## Homo sapiens VPS29 – Vacuolar protein sorting-associated protein 29 (entries 1 to 252 of 1011)

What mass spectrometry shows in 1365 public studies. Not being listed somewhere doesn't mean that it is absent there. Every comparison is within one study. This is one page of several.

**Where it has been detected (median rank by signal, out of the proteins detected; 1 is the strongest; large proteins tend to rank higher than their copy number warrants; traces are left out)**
* microglia; no. 320 of 7200 (1 study)
* differentiated neural progenitor cells; no. 300 of 5900 (1 study)
* limbal epithelial stem cells; no. 270 of 4100 (1 study)
* hepatocyte-like cells; no. 240 of 3300 (1 study)
* hepatic progenitor cells; no. 240 of 3400 (1 study)
* MDA-MB-415 cells; no. 300 of 4000 (1 study)
* cultured adipocytes; no. 370 of 6000 (1 study)
* H460 cells; no. 440 of 6500 (1 study)
* SCaBER cells; no. 420 of 5400 (1 study)
* bronchial epithelial cells (Homo sapiens with Severe acute respiratory syndrome-related coronavirus); no. 440 of 5400 (1 study)
* bronchial epithelial cells (Homo sapiens with Severe acute respiratory syndrome coronavirus 2); no. 490 of 5400 (1 study)
* OV81.2 cells; no. 580 of 7200 (1 study)
* skin-derived mast cells; no. 440 of 4100 (1 study)
* A549-ACE2 cells (Homo sapiens with Severe acute respiratory syndrome-related coronavirus); no. 540 of 5700 (1 study)
* germinal vesicle oocytes; no. 560 of 6000 (1 study)
* SK-MEL-147 cells; no. 660 of 8000 (1 study)
* BLM cells; no. 660 of 7700 (1 study)
* induced neurons; no. 580 of 5900 (5 studies, 550 to 1300)
* skin organoid epidermis; no. 660 of 7100 (1 study)
* IMR-90 cells; no. 690 of 7500 (1 study)
* Mast97 cells; no. 760 of 8700 (1 study)
* articular chondrocytes; no. 710 of 7200 (1 study)
* lung microvascular endothelial cells; no. 570 of 4600 (1 study)
* iPSC-derived midbrain dopaminergic neurons; no. 690 of 6800 (2 studies, 600 to 790)
* EGI-1 cells; no. 640 of 5800 (1 study)
* monocyte-derived mature dendritic cells; no. 530 of 3900 (1 study)
* leukemic stem/progenitor cells; no. 770 of 7800 (1 study)
* hESC-derived organoids; no. 740 of 7200 (1 study)
* SW1463 cells; no. 810 of 8600 (1 study)
* imBMEP-A cells; no. 520 of 3500 (1 study)
* monocyte-derived mature dendritic cells (Homo sapiens with Human alphaherpesvirus 2); no. 550 of 3900 (1 study)
* monocyte-derived mature dendritic cells (Homo sapiens with Human alphaherpesvirus 1); no. 560 of 3900 (1 study)
* 2-cell embryo; no. 700 of 6100 (1 study)
* type 2 skeletal muscle fibers; no. 400 of 1900 (1 study)
* Merkel cell carcinoma xenograft tumor (Homo sapiens with Mus musculus); no. 960 of 11000 (1 study)
* circulating osteoprogenitor cells; no. 500 of 2900 (1 study)
* SaOS-2 cells; no. 690 of 5400 (2 studies, 470 to 900)
* mobilized peripheral blood CD34+ cells; no. 850 of 8300 (1 study)
* NCI-H660 cells; no. 920 of 9500 (1 study)
* iPSC-derived microglia; no. 650 of 4800 (4 studies, 590 to 1200)
* EA.hy926 cells; no. 840 of 7900 (2 studies, 700 to 990)
* iPSC-derived myoblasts; no. 720 of 5700 (1 study)
* vertebra bone marrow; no. 700 of 5400 (1 study)
* organotypic epidermis; no. 780 of 6700 (1 study)
* teratoma; no. 560 of 3400 (1 study)
* GAMG cells; no. 810 of 7000 (2 studies, 730 to 880)
* SK-N-BE(2)-C cells; no. 680 of 4700 (1 study)
* mature monocyte-derived dendritic cells (Homo sapiens with human herpesvirus 2); no. 610 of 3800 (1 study)
* thoracic aorta; no. 820 of 6800 (1 study)
* epidermis of skin equivalent; no. 600 of 3700 (1 study)
* olfactory mucosa; no. 570 of 3300 (1 study)
* mature monocyte-derived dendritic cells; no. 610 of 3800 (1 study)
* LN-18 cells; no. 470 of 2300 (1 study)
* BJ fibroblasts; no. 500 of 2500 (1 study)
* THP-1 macrophages (Homo sapiens with Vaccinia virus); no. 850 of 7200 (1 study)
* monocytes (Homo sapiens with Zika virus); no. 540 of 2800 (1 study)
* T-ALL cells; no. 880 of 7500 (1 study)
* OECM-1 cells; no. 840 of 6700 (1 study)
* brainstem; no. 650 of 4000 (1 study)
* HFF-1 cells (Homo sapiens with Monkeypox virus); no. 570 of 3000 (1 study)
* choroid plexus organoids; no. 830 of 6300 (1 study)
* H441 cells; no. 910 of 7600 (3 studies, 800 to 1200)
* bronchial epithelial cells; no. 710 of 4600 (2 studies, 460 to 960)
* NCI-H1975 cells; no. 790 of 5500 (2 studies, 650 to 920)
* A549 cells (Homo sapiens with Influenza A virus); no. 890 of 7100 (4 studies, 820 to 3600)
* myoblasts; no. 620 of 3400 (1 study)
* placenta barrier model; no. 890 of 7000 (1 study)
* SK-OV-3 cells; no. 740 of 4800 (3 studies, 660 to 1200)
* MAST109 cells; no. 1000 of 8700 (1 study)
* HCC1937 cells; no. 680 of 4100 (1 study)
* colorectal cancer organoids; no. 850 of 6200 (3 studies, 300 to 1000)
* head and neck squamous cell carcinoma tumor; no. 1000 of 9200 (1 study)
* mature monocyte-derived dendritic cells (Homo sapiens with human herpesvirus 1); no. 660 of 3800 (1 study)
* AsPC-1 cells; no. 690 of 4000 (3 studies, 630 to 1100)
* pelvis bone marrow; no. 810 of 5500 (1 study)
* olfactory bulb; no. 600 of 3000 (2 studies, 430 to 780)
* myotubes; no. 760 of 4800 (1 study)
* medulloblastoma tumor; no. 1000 of 8300 (1 study)
* kidney tubular epithelial cells; no. 1100 of 9200 (1 study)
* liver sinusoidal endothelial cells; no. 910 of 6800 (1 study)
* liver metastasis; no. 930 of 7000 (1 study)
* iPSC-derived macrophages; no. 740 of 4500 (4 studies, 480 to 2200)
* mammary epithelial and breast cancer cell lines; no. 730 of 4300 (1 study)
* bone marrow leukemic blasts; no. 520 of 2200 (1 study)
* NCI-H2030 cells; no. 840 of 5600 (2 studies, 830 to 840)
* AML blasts; no. 850 of 5800 (2 studies, 400 to 1300)
* A431 cells; no. 880 of 6200 (4 studies, 690 to 3700)
* CD34+ hematopoietic stem/progenitor cells; no. 940 of 7000 (1 study)
* JeKo-1 cells; no. 840 of 5500 (1 study)
* OVCAR-8 cells; no. 880 of 6000 (3 studies, 390 to 3100)
* HMy2.C1R cells; no. 1000 of 7700 (1 study)
* nasal epithelium ALI culture; no. 750 of 4300 (1 study)
* H1792 cells; no. 610 of 2900 (1 study)
* pancreatic duct-like organoids; no. 830 of 5200 (2 studies, 570 to 1100)
* nasal epithelium ALI culture (Homo sapiens with Severe acute respiratory syndrome coronavirus 2); no. 760 of 4300 (1 study)
* synovial membrane; no. 960 of 7000 (1 study)
* cerebral organoids; no. 910 of 6100 (7 studies, 490 to 1500)
* HPAF-II cells; no. 720 of 3800 (2 studies, 690 to 740)
* lung adenocarcinoma cells; no. 980 of 7100 (2 studies)
* coronary artery endothelial cells; no. 730 of 3900 (4 studies, 470 to 1800)
* synovial fibroblasts; no. 900 of 6000 (1 study)
* monocyte-derived dendritic cells; no. 540 of 2100 (1 study)
* monocytes; no. 620 of 2800 (3 studies, 430 to 980)
* KCNR cells; no. 1100 of 8700 (1 study)
* DU145 cells; no. 920 of 6200 (2 studies, 560 to 1300)
* SNU-423 cells; no. 950 of 6600 (1 study)
* hematopoietic stem cells; no. 690 of 3500 (1 study)
* SU-DIPGXIII cells; no. 600 of 2600 (1 study)
* iPSC-derived dopaminergic neurons; no. 1100 of 8800 (1 study)
* RCC4 cells; no. 940 of 6300 (1 study)
* pluripotent stem cell-derived neurons; no. 760 of 4100 (1 study)
* dermal fibroblasts; no. 870 of 5300 (10 studies, middle half 700 to 1200)
* low-grade serous ovarian carcinoma cell lines; no. 880 of 5500 (1 study)
* myoblasts (Homo sapiens with Zika virus); no. 680 of 3300 (1 study)
* EBC-1 cells; no. 1000 of 7100 (1 study)
* ACH-3P cells; no. 610 of 2600 (1 study)
* subcutaneous adipose tissue; no. 670 of 3100 (4 studies, 220 to 1200)
* DAOY cells; no. 930 of 5900 (2 studies, 470 to 1400)
* U251 cells; no. 890 of 5400 (3 studies, 620 to 950)
* ME-1 cells; no. 920 of 5800 (1 study)
* type 1 skeletal muscle fibers; no. 530 of 1900 (1 study)
* kidney endothelial cells; no. 1100 of 8500 (1 study)
* Huh7 xenograft tumor (Homo sapiens with Mus musculus); no. 810 of 4400 (1 study)
* MCF7 and T47D cells; no. 1100 of 7400 (1 study)
* SKOV3-IP1 cells; no. 970 of 6300 (1 study)
* HL-60 cells; no. 900 of 5400 (5 studies, 540 to 1900)
* substantia nigra; no. 860 of 4800 (3 studies, 620 to 1300)
* KM12 cells; no. 910 of 5500 (2 studies, 630 to 1200)
* memory T cells; no. 920 of 5500 (1 study)
* double-positive cells; no. 940 of 5800 (1 study)
* ML-2 cells; no. 940 of 5800 (1 study)
* adipose tissue mast cells; no. 680 of 3000 (1 study)
* lung endothelial cells; no. 1100 of 8500 (1 study)
* THP-1 cells (Homo sapiens with Semliki Forest virus); no. 870 of 4900 (1 study)
* visceral adipose tissue; no. 590 of 2300 (3 studies, 560 to 630)
* skin mast cells; no. 680 of 2900 (1 study)
* stratum corneum; no. 740 of 3500 (1 study)
* blood outgrowth endothelial cells; no. 1100 of 8300 (1 study)
* A549 cells; no. 990 of 6200 (29 studies, middle half 710 to 1400)
* EOL-1 cells; no. 970 of 5900 (1 study)
* HaCaT cells; no. 800 of 3900 (7 studies, 500 to 1500)
* OPM-2 cells; no. 1100 of 8100 (1 study)
* diffuse intrinsic pontine glioma cells; no. 650 of 2600 (1 study)
* LS174T cells; no. 870 of 4700 (2 studies, 620 to 1100)
* H4 neuroglioma cells; no. 750 of 3500 (1 study)
* SiHa cells (Homo sapiens with Human papillomavirus type 16); no. 800 of 3900 (1 study)
* frontal cortex; no. 760 of 3500 (6 studies, 240 to 1600)
* temporal cortex; no. 890 of 4800 (2 studies, 870 to 900)
* iPSC-derived neurons; no. 1100 of 6800 (6 studies, 870 to 3100)
* amnion; no. 590 of 2100 (1 study)
* cardiac endothelial cells; no. 1200 of 8400 (1 study)
* H1299 cells; no. 1100 of 7300 (3 studies, 580 to 1400)
* HPNE cells; no. 910 of 4900 (1 study)
* liver endothelial cells; no. 1200 of 8400 (1 study)
* aortic endothelial cells; no. 1000 of 6100 (2 studies, 640 to 1400)
* prostate cancer organoids; no. 1100 of 7100 (1 study)
* NB1 cells; no. 1200 of 8300 (2 studies, 1100 to 1300)
* monocyte-derived macrophages; no. 850 of 4300 (9 studies, middle half 600 to 1300)
* occipital cortex; no. 800 of 3800 (1 study)
* brain endothelial cells; no. 1200 of 8500 (1 study)
* neutrophils; no. 700 of 2900 (5 studies, 360 to 980)
* HUVEC; no. 1000 of 6000 (7 studies, 690 to 1600)
* pheochromocytoma cells; no. 780 of 3600 (1 study)
* intestinal organoid monolayers (Homo sapiens with microbial community); no. 1000 of 6300 (1 study)
* bone marrow mesenchymal progenitor cells; no. 770 of 3500 (1 study)
* AMO-1 cells; no. 950 of 5300 (1 study)
* WI-38 cells; no. 660 of 2500 (1 study)
* telencephalic organoids; no. 1000 of 5900 (1 study)
* SK-MEL-2 cells; no. 1100 of 6600 (1 study)
* brain; no. 920 of 4900 (4 studies, 840 to 1100)
* pancreatic tumor; no. 940 of 5100 (4 studies, 560 to 1300)
* SKM-1 cells; no. 1000 of 6000 (1 study)
* IGROV1 cells; no. 960 of 5200 (1 study)
* N/TERT keratinocytes; no. 910 of 4700 (1 study)
* BJ-5ta cells; no. 1100 of 6400 (1 study)
* blood; no. 780 of 3400 (1 study)
* PLB-985 cells; no. 1000 of 5900 (1 study)
* medulloblastoma; no. 1200 of 7700 (2 studies, 970 to 1400)
* temporal lobe; no. 820 of 3800 (1 study)
* OCI-AML5 cells; no. 1000 of 5900 (1 study)
* pelvis; no. 1000 of 5400 (1 study)
* tumor; no. 1100 of 6200 (1 study)
* menstrual blood-derived mesenchymal stem cells; no. 480 of 1300 (1 study)
* ES-2 cells; no. 940 of 4800 (1 study)
* A673 cells; no. 1000 of 5900 (2 studies, 970 to 1100)
* LS180 cells; no. 1400 of 11000 (1 study)
* MV4-11 cells; no. 1100 of 6300 (6 studies, 880 to 1300)
* RPTEC/TERT1 cells; no. 790 of 3300 (2 studies, 640 to 930)
* neurons; no. 1000 of 5800 (1 study)
* Hep3B2.1-7 cells; no. 1100 of 6600 (1 study)
* Caco-2 cells; no. 950 of 4900 (6 studies, 340 to 2400)
* ovary; no. 820 of 3600 (2 studies, 800 to 840)
* NB4 cells; no. 960 of 4900 (2 studies, 880 to 1000)
* RS4;11 cells; no. 1000 of 5800 (1 study)
* C3A cells; no. 810 of 3400 (1 study)
* breast; no. 1100 of 5900 (3 studies, 900 to 1500)
* ACHN cells; no. 810 of 3400 (1 study)
* KM12SM cells; no. 1100 of 6700 (1 study)
* bone marrow mesenchymal stromal cells; no. 960 of 4800 (2 studies, 910 to 1000)
* SK-N-SH cells (Homo sapiens with Japanese encephalitis virus); no. 780 of 3200 (1 study)
* ovarian tumor; no. 1200 of 7300 (3 studies, 840 to 1300)
* Ewing sarcoma cells; no. 1200 of 7300 (1 study)
* dermal microvascular endothelial cells; no. 1100 of 6700 (2 studies, 790 to 1500)
* PL-21 cells; no. 1100 of 5700 (1 study)
* carotid atherosclerotic plaque; no. 760 of 3000 (2 studies, 720 to 810)
* cardiac fibroblasts; no. 790 of 3200 (2 studies, 650 to 930)
* A549 cells (Homo sapiens with Severe acute respiratory syndrome coronavirus 2); no. 890 of 4100 (4 studies, 570 to 1100)
* glioblastoma stem cells; no. 810 of 3400 (1 study)
* blood neutrophils; no. 820 of 3500 (10 studies, middle half 610 to 910)
* A549 cells (Homo sapiens with Human adenovirus C serotype 5); no. 1000 of 5600 (1 study)
* AGS cells; no. 1000 of 5300 (3 studies, 980 to 1300)
* middle temporal gyrus; no. 800 of 3200 (1 study)
* peripheral blood leukemia cells; no. 1100 of 5600 (3 studies, 1000 to 1500)
* pancreatic stellate cells; no. 740 of 2800 (2 studies, 620 to 860)
* liver microtissues; no. 510 of 1300 (1 study)
* uterine fluid; no. 690 of 2400 (1 study)
* skull bone marrow; no. 930 of 4300 (1 study)
* gastric cancer cell lines; no. 1200 of 7500 (1 study)
* iPSC-derived retinal pigment epithelium; no. 1200 of 7600 (1 study)
* neural progenitor cells; no. 1100 of 5700 (5 studies, 580 to 1400)
* OCI-AML3 cells; no. 930 of 4300 (3 studies, 530 to 940)
* HAP1 cells; no. 1200 of 7000 (12 studies, middle half 910 to 1700)
* SIG-M5 cells; no. 1100 of 5800 (1 study)
* neuroblastoma cells; no. 880 of 3800 (1 study)
* intermediate monocytes; no. 910 of 4100 (1 study)
* KM12C cells; no. 1200 of 6800 (1 study)
* RPE1 cells; no. 790 of 3000 (5 studies, 520 to 1600)
* A2780 cells; no. 1200 of 7300 (3 studies, 780 to 1300)
* B cells; no. 770 of 2900 (3 studies, 540 to 1900)
* colon mucosa; no. 880 of 3700 (4 studies, 780 to 900)
* umbilical vein endothelial cells; no. 920 of 4100 (6 studies, 640 to 1100)
* SK-N-SH cells (Homo sapiens with West Nile virus); no. 810 of 3200 (1 study)
* pericytes; no. 1200 of 6500 (1 study)
* A549 cells (Homo sapiens with Influenza B virus); no. 1000 of 5300 (1 study)
* SH-SY5Y cells; no. 1200 of 7100 (15 studies, middle half 1000 to 1500)
* bone marrow; no. 890 of 3800 (2 studies, 680 to 1100)
* peripheral blood leukocytes; no. 920 of 4100 (1 study)
* PC-3 cells; no. 1200 of 6400 (9 studies, middle half 1000 to 1400)
* KGN cells; no. 930 of 4100 (3 studies, 880 to 1300)
* Jurkat cells; no. 1100 of 5600 (19 studies, middle half 970 to 1300)
* cerebral cortex; no. 1100 of 5500 (5 studies, 580 to 1800)
* THP-1 cells; no. 1000 of 5100 (15 studies, middle half 930 to 1200)
* valve interstitial cells; no. 1300 of 7600 (1 study)
* lentoid bodies; no. 1400 of 8700 (1 study)
* DKFZ-BT40 cells; no. 1100 of 5600 (1 study)
* peripheral blood AML blasts; no. 1100 of 5500 (1 study)
* SK-N-SH cells; no. 840 of 3300 (1 study)
* patient-derived tumoroids; no. 1200 of 6600 (1 study)
* JSQ-3 cells; no. 840 of 3300 (1 study)
* T24 cells; no. 1200 of 6400 (2 studies)
* adrenal medulla; no. 730 of 2400 (1 study)
* UT-7 cells; no. 1100 of 5900 (1 study)